## ZMO1403 – Peptidase M23, Zymomonas mobilis

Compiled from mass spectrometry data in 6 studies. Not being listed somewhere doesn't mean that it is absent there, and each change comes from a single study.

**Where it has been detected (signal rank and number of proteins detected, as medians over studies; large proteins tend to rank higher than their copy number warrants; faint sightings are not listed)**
- cultured cells [#790 of 1600 (4 studies, 430 to 980)]

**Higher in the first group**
- cellobiose-adapted growth vs glucose growth [cell pellets of Zymomonas mobilis ZM4 expressing Caulobacter crescentus glycosyl hydrolase GH3]: 18× (n=3)
- sucrose-adapted growth vs glucose growth [cell pellets of Zymomonas mobilis ZM4 expressing Caulobacter crescentus glycosyl hydrolase GH3]: 8.3× (n=3)
- cellobiose-adapted growth vs glucose growth [extracellular fraction (culture supernatant) of Zymomonas mobilis ZM4 expressing Caulobacter crescentus glycosyl hydrolase GH3]: 5.5× (n=3)
- sucrose-adapted growth vs glucose growth [extracellular fraction (culture supernatant) of Zymomonas mobilis ZM4 expressing Caulobacter crescentus glycosyl hydrolase GH3]: 1.9× (n=3)
- aerobic vs anaerobic growth, rich medium, stationary phase [Zymomonas mobilis ZM4 cells grown in rich medium with glucose]: quantified only in RMG aerobic stationary (n=3)
- 6 h vs first sample during ammonium-limited shift to N2 fixation [anaerobic minimal-medium cultures of Zymomonas mobilis ZM4 grown on glucose]: 8.2× (n=3)

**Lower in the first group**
- oxygen exposure for 30 min vs anaerobic time zero [Zymomonas mobilis ZM4 cultures in minimal glucose medium]: 1.6× (n=3)
- oxygen exposure for 60 min vs anaerobic time zero [Zymomonas mobilis ZM4 cultures in minimal glucose medium]: 1.6× (n=3)
- oxygen exposure for 120 min vs anaerobic time zero [Zymomonas mobilis ZM4 cultures in minimal glucose medium]: 2.2× (n=3)
- lignocellulose-derived inhibitors vs none, late-glucose phase [xylose-utilizing Zymomonas mobilis 2032 cells fermenting synthetic hydrolysate]: 1.8× (n=3)
- ammonium-limited shift to N2 fixation (2 h) vs ammonium-replete control at 2 h [anaerobic minimal-medium cultures of Zymomonas mobilis ZM4 grown on glucose]: 2× (n=2)
- 50% hydrolysate vs minimal medium [Zymomonas mobilis ZM4 cultures grown anaerobically]: 3.8× (n=3)
- 100% hydrolysate vs minimal medium [Zymomonas mobilis ZM4 cultures grown anaerobically]: 5.9× (n=3)
- 0.8 M ethanol vs untreated minimal medium [Zymomonas mobilis ZM4 cultures grown anaerobically]: 1.6× (n=3)
- 0.1 M isobutanol vs untreated minimal medium [Zymomonas mobilis ZM4 cultures grown anaerobically]: 1.6× (n=4)